# Metabolite changes in Arabidopsis thaliana acc1-5 seedlings compared with wild-type Col-0

ACC1 encodes the cytosolic homomeric acetyl-CoA carboxylase, which turns acetyl-CoA into malonyl-CoA. The cytosolic malonyl-CoA pool feeds very-long-chain fatty acid elongation and, through chalcone synthase, flavonoid synthesis. The acc1-5 allele is an EMS-induced missense mutation that changes an aspartate to an asparagine. Whole 12-day-old mutant and wild-type seedlings grown side by side were extracted and profiled by HILIC LC-MS in positive mode.

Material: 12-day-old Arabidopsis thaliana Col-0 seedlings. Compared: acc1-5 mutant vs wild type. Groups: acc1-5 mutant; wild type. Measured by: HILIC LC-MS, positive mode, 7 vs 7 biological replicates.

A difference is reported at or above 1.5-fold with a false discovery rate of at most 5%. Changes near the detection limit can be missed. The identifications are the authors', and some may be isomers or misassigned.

Of 38 compounds compared, 26 were higher and 8 lower in “acc1-5 mutant” than in “wild type”.

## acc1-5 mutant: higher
- Feruloylagmatine | 42×, 7/7 agree
- Acetylagmatine | 23×, 7/7 agree
- Citrulline | 16×, 7/7 agree
- p-Coumaroylagmatine | 15×, 7/7 agree
- Glutamine | 10×, 7/7 agree
- N-Acetylornithine | 9.6×, 7/7 agree
- Asparagine | 6.5×, 7/7 agree
- S-Methylmethionine | 4.5×, 7/7 agree
- Tryptophan | 4.4×, 7/7 agree
- GABA | 4×, 7/7 agree
- Histidine | 3.3×, 7/7 agree
- Tyrosine | 3.2×, 7/7 agree
- Arginine | 3.1×, 7/7 agree
- Valine | 2.9×, 7/7 agree
- Tyramine | 2.8×, 7/7 agree
- 4-Guanidinobutanoic acid | 2.5×, 7/7 agree
- Lysine | 2.5×, 7/7 agree
- Glutamic acid | 2.4×, 7/7 agree
- Phenylalanine | 2.4×, 7/7 agree
- Aminoadipic acid | 2.3×, 7/7 agree
- Proline | 2.2×, 7/7 agree
- Serine | 2.1×, 7/7 agree
- Anthranilic acid | 2×, 7/7 agree
- Isoleucine | 2×, 7/7 agree
- Ornithine | 1.8×, 7/7 agree
- Methionine | 1.5×, 7/7 agree

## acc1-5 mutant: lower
- Quercetin glucoside rhamnoside | 250×, 7/7 agree
- Isorhamnetin glucoside rhamnoside | 97×, 7/7 agree
- Kaempferol glucoside rhamnoside | 41×, 7/7 agree
- Kaempferol glucoside rhamnoside rhamnoside | 12×, 7/7 agree
- Kaempferol rhamnoside | 9.3×, 7/7 agree
- Quercetin | 3.5×, 7/7 agree
- Kaempferol rhamnoside rhamnoside | 3.2×, 7/7 agree
- Glycerophosphocholine | 2.7×, 7/7 agree

All the flavonol glycosides measured are lower in the mutant, most strongly quercetin and isorhamnetin glucoside rhamnosides, which fits a shortage of the malonyl-CoA that chalcone synthase needs. Almost every amino acid is higher. The largest increases are in hydroxycinnamoyl and acetyl agmatines and in nitrogen-rich compounds such as citrulline, glutamine, N-acetylornithine and asparagine. Reduced ACC1 activity can affect growth and development, so some of these shifts may reflect altered growth and not the enzyme deficit directly.